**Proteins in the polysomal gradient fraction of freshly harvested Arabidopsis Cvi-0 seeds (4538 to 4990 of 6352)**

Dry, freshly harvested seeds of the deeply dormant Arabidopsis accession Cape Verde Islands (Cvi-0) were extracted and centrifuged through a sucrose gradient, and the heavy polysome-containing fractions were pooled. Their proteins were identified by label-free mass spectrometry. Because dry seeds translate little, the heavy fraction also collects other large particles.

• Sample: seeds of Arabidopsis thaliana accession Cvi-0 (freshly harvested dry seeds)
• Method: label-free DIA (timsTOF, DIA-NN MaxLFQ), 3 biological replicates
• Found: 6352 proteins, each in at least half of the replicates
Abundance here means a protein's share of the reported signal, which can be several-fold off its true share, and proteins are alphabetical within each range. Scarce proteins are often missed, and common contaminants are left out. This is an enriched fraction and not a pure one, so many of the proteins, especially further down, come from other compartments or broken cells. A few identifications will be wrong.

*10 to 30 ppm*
gene	description	usual_location
AAE16	Probable acyl-activating enzyme 16, chloroplastic	plastid and chloroplast
ABCG34	ABC transporter G family member 34	membrane
AGT3	Alanine--glyoxylate aminotransferase 2 homolog 2, mitochondrial	mitochondrion
AHL	3',5'-bisphosphate nucleotidase AHL	
AMY1	Alpha-amylase 1	secreted and extracellular space
ANU10	Deneddylase	
At1g05430	Uncharacterized protein At1g05430	
At1g11200	Organic solute transporter ostalpha protein (DUF300)	
At1g11330	G-type lectin S-receptor-like serine/threonine-protein kinase At1g11330	cell membrane
At1g17940	At1g17940	
At1g19110	Inter-alpha-trypsin inhibitor heavy chain-like protein	
At1g22060	Sporulation-specific protein	
At1g36730	Probable eukaryotic translation initiation factor 5-1	
At1g43690	At1g43690/F2J6_4	
At1g48230	Probable sugar phosphate/phosphate translocator At1g48230	membrane
At1g64390	Endoglucanase 6	secreted
At1g64840	F-box/kelch-repeat protein At1g64840	
At1g71170	Probable 3-hydroxyisobutyrate dehydrogenase-like 2, mitochondrial	mitochondrion
At2g03430	Ankyrin repeat family protein	
At2g18110	Elongation factor 1-delta 2	
At2g20060	Large ribosomal subunit protein uL4m	
At2g25620	Probable protein phosphatase 2C 22	
At2g28310	Trimethylguanosine synthase (DUF707)	
At2g34355	At2g34355	
At2g45640	Histone deacetylase complex subunit SAP18	
At2g46900	Expressed protein	
At3g01800	Ribosome-recycling factor, chloroplastic	
At3g13150	Pentatricopeptide repeat-containing protein At3g13150	
At3g23540	Alpha/beta-Hydrolases superfamily protein	
At3g50940	AAA-ATPase At3g50940	
At3g60150	NADH dehydrogenase [ubiquinone] 1 alpha subcomplex assembly factor 3	
At4g00560	NAD(P)-binding Rossmann-fold superfamily protein	
At4g01330	non-specific serine/threonine protein kinase	
At4g07990	Chaperone DnaJ-domain superfamily protein	
At4g31860	Probable protein phosphatase 2C 60	
At4g32790	Exostosin family protein	
At4g36680	Small ribosomal subunit protein mL103 (rPPR7)	mitochondrion
At5g11580	AT5g11580/F15N18_170	
At5g16730	WEB family protein At5g16730, chloroplastic	plastid and chloroplast
At5g27390/F21A20_100	Large ribosomal subunit protein mL45	
At5g37710	Alpha/beta-Hydrolases superfamily protein	
At5g44320	Eukaryotic translation initiation factor 3 subunit D	
At5g47890	NADH dehydrogenase [ubiquinone] 1 alpha subcomplex subunit 2	mitochondrion
At5g48370	At5g48370	
At5g64430	At5g64430	
At5g66720	Probable protein phosphatase 2C 80	
B''DELTA	Probable serine/threonine protein phosphatase 2A regulatory subunit B''delta	
BLP1	Is a member of the PF|00364 Biotin-requiring enzymes family	
CAD9	Probable cinnamyl alcohol dehydrogenase 9	
CALS11/CALS12	Callose synthase 11	cell membrane
CAND7	Protein CANDIDATE G-PROTEIN COUPLED RECEPTOR 7	membrane
CAR10	Protein C2-DOMAIN ABA-RELATED 10	cell membrane and nucleus
CBSCBSPB5/CBSCBSPB4	CBS domain-containing protein CBSCBSPB5	membrane
CCR4-2	Carbon catabolite repressor protein 4 homolog 2	nucleus and cytoplasm
CGR3	Probable pectin methylesterase CGR3	Golgi
ChiC	Class V chitinase	
CHLG	Chlorophyll synthase, chloroplastic	plastid and chloroplast
CID9	Polyadenylate-binding protein-interacting protein 9	nucleus
CINV1	Alkaline/neutral invertase CINV1	cytoplasm and cytosol
CLMP1	Protein CLMP1	cytoplasm
CLPX3	CLP protease regulatory subunit CLPX3, mitochondrial	mitochondrion
CNGC6/CNGC9	Probable cyclic nucleotide-gated ion channel 6	cell membrane
COB	Protein COBRA	lateral cell membrane
CORI3	Cystine lyase CORI3	
CYP71B3	Cytochrome P450 71B3	membrane
CYP94D2	Cytochrome P450, family 94, subfamily D, polypeptide 2	
DHDPS2	4-hydroxy-tetrahydrodipicolinate synthase 2, chloroplastic	plastid and chloroplast
DHS	Deoxyhypusine synthase	
DL3665C	Glycosyltransferase	
dl4665w	L-lactate dehydrogenase	
DTX27	Protein DETOXIFICATION 27	membrane
EBP2	Probable rRNA-processing protein EBP2 homolog	nucleus and nucleolus
EIF4E1	Eukaryotic translation initiation factor 4E-1	nucleus and cytoplasm
EMB2799	NAD(P)-binding Rossmann-fold superfamily protein	
ENDO1	Endonuclease 1	
EXL4	Protein EXORDIUM-like 4	secreted and extracellular space
EXO70D3	Exocyst subunit Exo70 family protein	
F24M12.130	Coiled-coil 90B-like protein (DUF1640)	
FC1	Ferrochelatase-1, chloroplastic/mitochondrial	plastid and chloroplast
G3BP-LIKE	Nuclear transport factor 2 (NTF2) family protein with RNA binding (RRM-RBD-RNP motifs) domain-containing protein	
GATA	Glutamyl-tRNA(Gln) amidotransferase subunit A, chloroplastic/mitochondrial	mitochondrion and plastid
GEBPL	GLABROUS1 enhancer-binding protein-like	nucleus
GOS11	Golgi SNAP receptor complex member 1-1	Golgi
GPN3	GPN-loop GTPase 3	
GSTU9	Glutathione S-transferase U9	cytoplasm and cytosol
GWD1	Alpha-glucan water dikinase 1, chloroplastic	plastid and chloroplast
HCC2	Protein SCO1 homolog 2, mitochondrial	mitochondrion
HEME2	Uroporphyrinogen decarboxylase 2, chloroplastic	plastid and chloroplast
HISN2	Histidine biosynthesis bifunctional protein hisIE, chloroplastic	plastid and chloroplast
HIT4	Protein HEAT INTOLERANT 4	nucleus and nucleolus
HLP1	RNA-binding (RRM/RBD/RNP motifs) family protein	
ILL2	IAA-amino acid hydrolase ILR1-like 2	endoplasmic reticulum
IYO	Transcriptional elongation regulator MINIYO	cytoplasm and nucleus
KIPK1/KIPK2	Serine/threonine-protein kinase KIPK1	cytoplasm and nucleus
LARP1B	La-related protein 1B	cytoplasm
LIF2	Heterogeneous nuclear ribonucleoprotein Q	nucleus and cytoplasm
LIG4	DNA ligase 4	nucleus
LIP1	Small GTPase LIP1	nucleus and cytoplasm
LPR1	Multicopper oxidase LPR1	endoplasmic reticulum
M3KE1	MAP3K epsilon protein kinase 1	cytoplasm and cytoskeleton
MAG2L	RINT1-like protein MAG2L	endoplasmic reticulum
MBD9	Methyl-CpG-binding domain-containing protein 9	nucleus
MCL19.25	RNA-binding KH domain-containing protein	
MKK3	Mitogen-activated protein kinase kinase 3	nucleus and cytoplasm
MNF13.19	Transmembrane protein	
MPK4	Mitogen-activated protein kinase 4	cytoplasm and nucleus
MTG10.5	2-(3-amino-3-carboxypropyl)histidine synthase subunit 1	
NAC014	NAC domain-containing protein 14	membrane and nucleus
NAC052	NAC domain containing protein 52	nucleus
NADP-ME4	NADP-dependent malic enzyme 4, chloroplastic	plastid and chloroplast
NCA1	Protein NCA1	cytoplasm and nucleus
NDP1	At5g02130	
OASC	Cysteine synthase, mitochondrial	mitochondrion
OFUT14	O-fucosyltransferase 14	membrane
OFUT30	O-fucosyltransferase 30	membrane
PCN	WD repeat-containing protein PCN	nucleus
PDAT1	Phospholipid:diacylglycerol acyltransferase 1	membrane
PHOX3	Protein PHOX3	
PICL	Myosin heavy chain, embryonic smooth protein	
PLDGAMMA1	Phospholipase D gamma 1	cytoplasm and membrane
PLDZETA1	Phospholipase D zeta 1	cytoplasmic vesicle
PPK4	non-specific serine/threonine protein kinase	
psaD1	Photosystem I reaction center subunit II-1, chloroplastic	plastid and chloroplast
PUB4	U-box domain-containing protein 4	
RBL18	Rhomboid-like protein 18	membrane
REC3	Protein REDUCED CHLOROPLAST COVERAGE 3	nucleus and cytoplasm
RGLG5	E3 ubiquitin-protein ligase RGLG5	cell membrane
RH17	DEAD-box ATP-dependent RNA helicase 17	
RH37	DEAD-box ATP-dependent RNA helicase 37	
RHM3	Trifunctional UDP-glucose 4,6-dehydratase/UDP-4-keto-6-deoxy-D-glucose 3,5-epimerase/UDP-4-keto-L-rhamnose-reductase RHM3	
ROS1	DNA glycosylase/AP lyase ROS1	nucleus and nucleolus
RPS16-1	Small ribosomal subunit protein bS16cy	plastid and chloroplast
RRC1	Protein RRC1	nucleus
RRP45B	Exosome complex component RRP45B	cytoplasm and nucleus
RSA1	Protein SHORT ROOT IN SALT MEDIUM 1	nucleus
SAT3	Serine acetyltransferase 3, mitochondrial	mitochondrion
SD25	G-type lectin S-receptor-like serine/threonine-protein kinase SD2-5	membrane
SMC1	Structural maintenance of chromosomes protein 1	nucleus and chromosome
SSB2	Nucleic acid-binding, OB-fold-like protein	
SUD1	Probable E3 ubiquitin ligase SUD1	membrane
SUN2	SUN domain-containing protein 2	nucleus and cytoplasm
SWI3D	SWI/SNF complex subunit SWI3D	nucleus
SYP81	Syntaxin-81	membrane
SYT4	Synaptotagmin-4	membrane
THA1	Low-specificity L-threonine aldolase 1	
TMN5	Transmembrane 9 superfamily member 5	endosome membrane and Golgi
TRPA1	Tryptophan synthase alpha chain	cytoplasm
TUBA1	Tubulin alpha-1 chain	cytoplasm and cytoskeleton
U2A'	U2 small nuclear ribonucleoprotein A'	nucleus
UGT80B1	Sterol 3-beta-glucosyltransferase UGT80B1	
UGT85A5	UDP-glycosyltransferase 85A5	
VPS41	Vacuolar protein sorting-associated protein 41 homolog	
WAV3	E3 ubiquitin-protein ligase WAV3	
XLG3	Extra-large guanine nucleotide-binding protein 3	nucleus
XYLT	Beta-1,2-xylosyltransferase	Golgi

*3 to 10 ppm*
gene	name	usual_location
4CL2	4-coumarate--CoA ligase 2	
AAK6	Adenylate kinase isoenzyme 6 homolog	cytoplasm and nucleus
AAP19-2/AAP19-1	AP-1 complex subunit sigma-2	Golgi and cytoplasmic vesicle
ABA3	Molybdenum cofactor sulfurase	
ABCA1	ABC transporter A family member 1	membrane
ABCB20	ABC transporter B family member 20	membrane
ABCC1	ABC transporter C family member 1	vacuole
ACER	Alkaline ceramidase	endoplasmic reticulum and Golgi
ACR5	ACT domain-containing protein ACR5	
ACS12	Probable aminotransferase ACS12	
ADT1	Arogenate dehydratase/prephenate dehydratase 1, chloroplastic	plastid and chloroplast
AGLU1	Maltase	
ALT3	Acyl-acyl carrier protein thioesterase ATL3, chloroplastic	plastid and chloroplast
AP1M1	AP-1 complex subunit mu-1	Golgi and cytoplasmic vesicle
AP22.32	AAA-type ATPase family protein	
AP3M	AP-3 complex subunit mu	cytoplasm and Golgi
APC6	Anaphase-promoting complex subunit 6	nucleus
APC8	Anaphase-promoting complex subunit 8	nucleus
ARID6	AT-rich interactive domain-containing protein 6	nucleus
ARL8A	ADP-ribosylation factor-like protein 8a	late endosome membrane and lysosome
ASA2	Anthranilate synthase alpha subunit 2, chloroplastic	plastid and chloroplast
At1g04680	Probable pectate lyase 1	
At1g09290	Uncharacterized protein At1g09290	
At1g15480	Pentatricopeptide repeat-containing protein At1g15480, mitochondrial	mitochondrion
At1g16800	P-loop containing nucleoside triphosphate hydrolases superfamily protein	
At1g18470	At1g18470	
At1g24300	GYF domain-containing protein	
At1g28150	UPF0426 protein At1g28150, chloroplastic	plastid and chloroplast
At1g29840	Alpha/beta-Hydrolases superfamily protein	
At1g30440	BTB/POZ domain-containing protein At1g30440	
At1g30570	Probable receptor-like protein kinase At1g30570	cell membrane
At1g34630	At1g34630/F12K21.3	
At1g36980	Transmembrane 50A-like protein	
At1g42440	At1g42440/F7F22_7	
At1g43860	At1g43860	
At1g53710	Calcineurin-like metallo-phosphoesterase superfamily protein	
At1g53900	Translation initiation factor eIF2B subunit alpha	
At1g54220	Dihydrolipoyllysine-residue acetyltransferase component 3 of pyruvate dehydrogenase complex, mitochondrial	mitochondrion
At1g54610	Probable serine/threonine-protein kinase At1g54610	
At1g56145	non-specific serine/threonine protein kinase	
At1g56423	Uncharacterized protein	
At1g64760	Glucan endo-1,3-beta-glucosidase 8	secreted and cell wall
At1g65030	At1g65030	
At1g66850	At1g66850	
At1g73390	At1g73390	
At1g73970	Obscurin-like protein	
At1g78690	N-acylphosphatidylethanolamine synthase	cell membrane
At1g78860	EP1-like glycoprotein 4	secreted and cell wall
At1g80930	At1g80930/F23A5_23	
At2g02570	Nucleic acid binding/RNA binding protein	
At2g16250	Probable LRR receptor-like serine/threonine-protein kinase At2g16250	membrane
At2g17320	AT2G17320 protein	
At2g25800	Elongation factor Ts (DUF810)	
At2g32910	DCD (Development and Cell Death) domain protein	
At2g34310	Expressed protein	
At2g43960	At2g43960	
At2g46230	At2g46230/T3F17.12	
At2g47250/At3g62310	Probable pre-mRNA-splicing factor ATP-dependent RNA helicase DEAH3	
At3g01520	Universal stress protein A-like protein	
At3g05520	F-actin-capping protein subunit alpha	
At3g08020	PHD finger family protein	
At3g09470	UNC93-like protein 3	membrane
At3g10840	Alpha/beta-Hydrolases superfamily protein	
At3g12130	Zinc finger CCCH domain-containing protein 36	
At3g17430	Probable sugar phosphate/phosphate translocator At3g17430	membrane
At3g18240	AT3g18240	
At3g18760	Translation elongation factor EF1B/ribosomal protein S6 family protein	
At3g19000	2-oxoglutarate (2OG) and Fe(II)-dependent oxygenase superfamily protein	
At3g20170	ARM repeat superfamily protein	
At3g26700	non-specific serine/threonine protein kinase	
At3g26760	Alcohol dehydrogenase-like protein	
At3g27220	Kelch repeat-containing protein At3g27220	membrane
At3g28270	UPF0496 protein At3g28270	membrane
At3g49470	Nascent polypeptide-associated complex subunit alpha-like protein 2	
At3g51130	PHAF1 protein At3g51130	
At3g52390	TatD related DNase	
At3g54980	Pentatricopeptide repeat-containing protein At3g54980, mitochondrial	mitochondrion
At3g55140	Pectate lyase	
At3g57570	ARM repeat superfamily protein	
At3g58180	Deoxyhypusine hydroxylase	
At3g58530	F-box protein At3g58530	
At4g04940	Putative WD-repeat membrane protein	
At4g08310	DNA ligase	
At4g10480	Nascent polypeptide-associated complex subunit alpha-like protein 4	
At4g13720	Inosine triphosphate pyrophosphatase	cytoplasm
At4g18530	Lysine ketoglutarate reductase trans-splicing-like protein, putative (DUF707)	
At4g18810	NAD(P)-binding Rossmann-fold superfamily protein	
At4g19880	Glutathione S-transferase family protein	
At4g21110	AT4g21110/F7J7_50	
At4g21570	Organic solute transporter ostalpha protein (DUF300)	
At4g22360	SWIB complex BAF60b domain-containing protein	
At4g26790	GDSL esterase/lipase At4g26790	secreted
At4g29360	Glucan endo-1,3-beta-glucosidase 12	secreted and cell wall
At4g29590	S-adenosyl-L-methionine-dependent methyltransferases superfamily protein	
At4g33110	S-adenosyl-L-methionine-dependent methyltransferases superfamily protein	
At4g33400	Dem-like protein	
At4g35850	Pentatricopeptide repeat-containing protein At4g35850, mitochondrial	mitochondrion
At5g03610	GDSL esterase/lipase At5g03610	secreted
At5g05200	Uncharacterized aarF domain-containing protein kinase At5g05200, chloroplastic	plastid and chloroplast
At5g10020	Probable inactive receptor kinase At5g10020	membrane
At5g10830	At5g10830	
At5g11340	Acyl-CoA N-acyltransferases (NAT) superfamily protein	
At5g22120	At5g22100	
At5g25070	Neurofilament light protein	
At5g26760	Putative RNA polymerase II subunit B1 CTD phosphatase RPAP2 homolog	nucleus
At5g28350	Quinoprotein amine dehydrogenase, beta chain-like RIC1-like guanyl-nucleotide exchange factor	
At5g38460	Probable dolichyl pyrophosphate Man9GlcNAc2 alpha-1,3-glucosyltransferase	endoplasmic reticulum
At5g39570	Uncharacterized protein At5g39570	
At5g42100	Glucan endo-1,3-beta-glucosidase 10	cell membrane and cell junction
At5g53260	Late embryogenesis abundant protein 49	cytoplasm and nucleus
At5g53940	Protein yippee-like At5g53940	
At5g58730	Inositol 3-kinase	
At5g66430	S-adenosyl-L-methionine-dependent methyltransferases superfamily protein	
ATG14B	DNA-directed RNA polymerase II protein	
ATSEC62	Translocation protein SEC62	
AXS1	UDP-D-apiose/UDP-D-xylose synthase 1	cytoplasm
B3GALT7	Beta-1,3-galactosyltransferase 7	Golgi
BASS4	Probable sodium/metabolite cotransporter BASS4, chloroplastic	membrane and plastid
BDX	Protein BIIDXI	secreted and cell wall
BIO2	Biotin synthase, mitochondrial	mitochondrion
CBSCBSPB1	CBS domain-containing protein CBSCBSPB1	membrane
CDKC-1	Cyclin-dependent kinase C-1	
CGS1	Cystathionine gamma-synthase 1, chloroplastic	plastid and chloroplast
COR47	Dehydrin COR47	
CPL1	RNA polymerase II C-terminal domain phosphatase-like 1	nucleus
CPL2	RNA polymerase II C-terminal domain phosphatase-like 2	nucleus and cytoplasm
CSAP	Uncharacterized protein At5g39520	
CSN8	COP9 signalosome complex subunit 8	cytoplasm and nucleus
CXE11	Probable carboxylesterase 11	
CYB561A	Transmembrane ascorbate ferrireductase 1	vacuole
CYP18-2	Peptidyl-prolyl cis-trans isomerase CYP18-2	cytoplasm
CYP71A19	Cytochrome P450 71A19	membrane
CYP721A1	Cytochrome P450, family 721, subfamily A, polypeptide 1	
CYP77A6	At3g10570	
CYSD2	Bifunctional L-3-cyanoalanine synthase/cysteine synthase D2	cytoplasm
DDB2	Protein DAMAGED DNA-BINDING 2	nucleus
DET2	Steroid 5-alpha-reductase DET2	membrane
DGS1	Protein DGS1, mitochondrial	mitochondrion
DL4720W	At4g17370	
DPE1	4-alpha-glucanotransferase DPE1, chloroplastic/amyloplastic	plastid and chloroplast
DRM1	Dormancy-associated protein 1	
EAF1B/EAF1A	Chromatin modification-related protein EAF1 B	nucleus
ECA2	Calcium-transporting ATPase 2, endoplasmic reticulum-type	membrane
ECA4	Calcium-transporting ATPase 4, endoplasmic reticulum-type	membrane
EDR2	Protein ENHANCED DISEASE RESISTANCE 2	endoplasmic reticulum and cell membrane
ELC	Protein ELC	early endosome and late endosome
ELF9	At5g16260	
EMB2768	Tyrosine--tRNA ligase, chloroplastic/mitochondrial	plastid and chloroplast
EMB3004	Bifunctional 3-dehydroquinate dehydratase/shikimate dehydrogenase, chloroplastic	plastid and chloroplast
ENODL10	Early nodulin-like protein 10	
ERD2B	ER lumen protein-retaining receptor B	Golgi and endoplasmic reticulum
ERDJ3A	DnaJ protein ERDJ3A	endoplasmic reticulum
EXO70G1	Exocyst subunit Exo70 family protein	
F24M12.40	soluble epoxide hydrolase	
F28O9.190	AT3G57340 protein	
F9K21.210	RNA binding (RRM/RBD/RNP motifs) family protein	
FATA2	Oleoyl-acyl carrier protein thioesterase 2, chloroplastic	plastid and chloroplast
FDC2	Ferredoxin C 2, chloroplastic	plastid and chloroplast
FEX	Camphor resistance CrcB family protein	
FH14	Formin-like protein 14	
FIP2	FH protein interacting protein FIP2	
FKBP20-2	Peptidyl-prolyl cis-trans isomerase FKBP20-2, chloroplastic	plastid and chloroplast
FLN2	Fructokinase-like 2, chloroplastic	plastid and chloroplast
FTSZ2-2	Cell division protein FtsZ homolog 2-2, chloroplastic	plastid and chloroplast
GAUT4	Probable galacturonosyltransferase 4	Golgi
GGP1	Gamma-glutamyl peptidase 1	cytoplasm and cytosol
GID8	Protein GID8 homolog	cytoplasm
GPA1	Guanine nucleotide-binding protein alpha-1 subunit	cell membrane
gpmA1	2,3-bisphosphoglycerate-dependent phosphoglycerate mutase 1	plastid and chloroplast
GSO2	LRR receptor-like serine/threonine-protein kinase GSO2	cell membrane
GSTF10	Glutathione S-transferase F10	cytoplasm and cytosol
GSTF3	Glutathione S-transferase F3	cytoplasm and cytosol
GSTU10	Glutathione S-transferase U10	cytoplasm and cytosol
HAG1	Histone acetyltransferase GCN5	nucleus
HDA6	Histone deacetylase 6	nucleus and nucleolus
HDA9	Histone deacetylase 9	nucleus and cytoplasm
HINT1	Adenylylsulfatase HINT1	peroxisome and plastid
HISN5A	Imidazoleglycerol-phosphate dehydratase 1, chloroplastic	plastid and chloroplast
HMG2	3-hydroxy-3-methylglutaryl-coenzyme A reductase 2	endoplasmic reticulum
HPPR4	D-isomer specific 2-hydroxyacid dehydrogenase family protein	
HUB2	E3 ubiquitin-protein ligase BRE1-like 2	nucleus
IMDH3	3-isopropylmalate dehydrogenase 3, chloroplastic	plastid and chloroplast
IMP1A	Mitochondrial ATP-independent inner membrane protease subunit 1a	mitochondrion
INVE	Alkaline/neutral invertase E, chloroplastic	plastid and chloroplast
IPK2b	Inositol polyphosphate multikinase beta	nucleus
IRX10L	Probable beta-1,4-xylosyltransferase IRX10L	Golgi
IRX14	Beta-1,4-xylosyltransferase IRX14	Golgi
LAC6	Laccase-6	secreted and extracellular space
LCAT4	Lecithin-cholesterol acyltransferase-like 4	
LCMT1	Leucine carboxyl methyltransferase 1 homolog	cytoplasm and membrane
LCV2	Protein LIKE COV 2	membrane
LECRK71	L-type lectin-domain containing receptor kinase VII.1	cell membrane
LUG	Transcriptional corepressor LEUNIG	nucleus
LWD2/LWD1	WD repeat-containing protein LWD2	
MBD2	Methyl-CpG-binding domain-containing protein 2	nucleus
MCM6	DNA replication licensing factor MCM6	nucleus
MED15A	Mediator of RNA polymerase II transcription subunit 15a	nucleus
MHK10.17	Alpha/beta-Hydrolases superfamily protein	
MIJ24.9	Large ribosomal subunit protein mL53	
MJB24.14	glucose-6-phosphate 1-epimerase	
MLN1.18	At5g44250	
MOS4	Pre-mRNA-splicing factor SPF27 homolog	nucleus
MRG21.7	AT5g62650/MRG21_7	
MRH10.11	At5g44000	
MSL10	Mechanosensitive ion channel protein 10	cell membrane
MTM1	Phosphatidylinositol-3-phosphatase myotubularin-1	cytoplasm and endosome membrane
MUB3.19	Ribosomal protein L18e/L15 superfamily protein	
MXC9.22	AT5g12260/MXC9_22	
NAP1;1	Nucleosome assembly protein 1;1	nucleus and cytoplasm
NAT12	Nucleobase-ascorbate transporter 12	cell membrane
NFS2	Cysteine desulfurase 1, chloroplastic	plastid and chloroplast
NLE1	Notchless protein homolog	nucleus and nucleolus
NPGR2	Protein NPGR2	
NRP2/NRP1	NAP1-related protein 2	cytoplasm and nucleus
NUP62	Nuclear pore complex protein NUP62	nucleus and nuclear pore complex
NUP98A	Nuclear pore complex protein NUP98A	nucleus and nuclear pore complex
P4H9	Probable prolyl 4-hydroxylase 9	endoplasmic reticulum and Golgi
PAHX	Phytanoyl-CoA dioxygenase	
PAT1H2	Protein PAT1 homolog 2	
PBRP1	Plant-specific TFIIB-related protein 1	plastid and chloroplast
PCBER1	Phenylcoumaran benzylic ether reductase 1	
PER34	Peroxidase 34	secreted and vacuole
PER55	Peroxidase 55	secreted
PEX11A	Peroxisomal membrane protein 11A	peroxisome
PFD1	Prefoldin subunit 1	cytoplasm and nucleus
PFD5	Prefoldin subunit 5	cytoplasm and nucleus
PFD6	Prefoldin subunit 6	cytoplasm and nucleus
PIE1	Protein PHOTOPERIOD-INDEPENDENT EARLY FLOWERING 1	nucleus
PIRL9	Plant intracellular Ras-group-related LRR protein 9	
PLDBETA1	Phospholipase D beta 1	cytoplasm and membrane
PP2AB2	Serine/threonine protein phosphatase 2A 55 kDa regulatory subunit B beta isoform	
PPK2	non-specific serine/threonine protein kinase	
PRF1	Profilin-1	cytoplasm and cytoskeleton
PRMT13	Probable histone-arginine methyltransferase 1.3	nucleus and cytoplasm
PSP	Phosphoserine phosphatase, chloroplastic	plastid and chloroplast
PTAC3	Plastid transcriptionally active 3	
PTAC6	PLASTID TRANSCRIPTIONALLY ACTIVE protein 6, chloroplastic	plastid and chloroplast
PU1	Pullulanase 1, chloroplastic	plastid and chloroplast
PUB43	U-box domain-containing protein 43	
PVA22	Vesicle-associated protein 2-2	endoplasmic reticulum
PVA41	Vesicle-associated protein 4-1	
QQT1	GPN-loop GTPase QQT1	cytoplasm and nucleus
QSOX1	Sulfhydryl oxidase 1	secreted and cell wall
RABA1C	Ras-related protein RABA1c	cell membrane
RABC2B	Ras-related protein RABC2b	cell membrane
RAD50	DNA repair protein RAD50	nucleus and chromosome
RBP45A	Polyadenylate-binding protein RBP45A	nucleus
REP	Rab escort protein 1	cytoplasm
RF298	Putative E3 ubiquitin-protein ligase RF298	
RGLG4	E3 ubiquitin-protein ligase RGLG4	cytoplasm and nucleus
RH7	DEAD-box ATP-dependent RNA helicase 7	nucleus
RLPH2	Tyrosine-protein phosphatase RLPH2	cytoplasm and cytosol
RLT1	Homeobox-DDT domain protein RLT1	nucleus
RNL	tRNA ligase 1	nucleus and cytoplasm
RUS3	Protein root UVB sensitive 3	membrane
SAFE1	Rubisco methyltransferase family protein	
SC35	Serine/arginine-rich splicing factor SC35	nucleus
SCL5	Scarecrow-like protein 5	nucleus
SCYL2B	SCY1-like protein 2 B	Golgi and prevacuolar compartment membrane
SDH2-1	Succinate dehydrogenase [ubiquinone] iron-sulfur subunit 1, mitochondrial	mitochondrion
SEC15A	Exocyst complex component SEC15A	cytoplasm and cytosol
SHL	Chromatin remodeling protein SHL	nucleus
SHM7	Serine hydroxymethyltransferase 7	cytoplasm
SMU1	Suppressor of mec-8 and unc-52 protein homolog 1	nucleus
SNX4	Phox domain-containing protein	
SQE1	Squalene epoxidase 1	membrane
SRF6	Protein STRUBBELIG-RECEPTOR FAMILY 6	membrane
STR11	Rhodanese-like domain-containing protein 11, chloroplastic	plastid and chloroplast
STR16	Thiosulfate sulfurtransferase 16, chloroplastic	plastid and chloroplast
SUA	SUPPRESSOR OF ABI3-5	nucleus
SULTR3;1	Sulfate transporter 3.1	membrane
SUO	Protein SUO	
SWA1	Protein SLOW WALKER 1	nucleus and nucleolus
SWAP1	SUPPRESSOR-OF-WHITE-APRICOT/SURP RNA-binding domain containing protein 1	nucleus
SWI3A	SWI/SNF complex subunit SWI3A	nucleus
SYP43	Syntaxin-43	Golgi
T16L24.180	2-(3-amino-3-carboxypropyl)histidine synthase subunit 2	
T31B5_130	Uncharacterized protein At5g13310	
T32M21_20	At5g04420	
T7I23.21	At1g02260	
TAF15B	Transcription initiation factor TFIID subunit 15b	nucleus
TFCB	Tubulin-folding cofactor B	cytoplasm
TGD5	Protein TRIGALACTOSYLDIACYLGLYCEROL 5, chloroplastic	plastid and chloroplast
TOC120	Translocase of chloroplast 120, chloroplastic	plastid and chloroplast
TRB1	Telomere repeat-binding factor 1	nucleus and nucleolus
TRM11	tRNA (guanine(10)-N(2))-methyltransferase	
TRM3	tRNA (guanosine(18)-2'-O)-methyltransferase TARBP1	
UCH1	Ubiquitin carboxyl-terminal hydrolase	nucleus and cytoplasm
UGT75B1	UDP-glycosyltransferase 75B1	cytoplasm and perinuclear region
UGT78D2	Flavonol 3-O-glucosyltransferase	
UKL4	Uridine kinase-like protein 4	
VPS25	Vacuolar protein sorting-associated protein 25	endosome
VTE7	Alpha/beta hydrolase domain-containing protein VTE7	plastid and chloroplast
WDR5A	COMPASS-like H3K4 histone methylase component WDR5A	nucleus
WSS1B	Zinc metalloproteinase-like protein	
XI-F	Myosin-12	
XRN4	5'-3' exoribonuclease 4	cytoplasm
YLS8	Thioredoxin-like protein YLS8	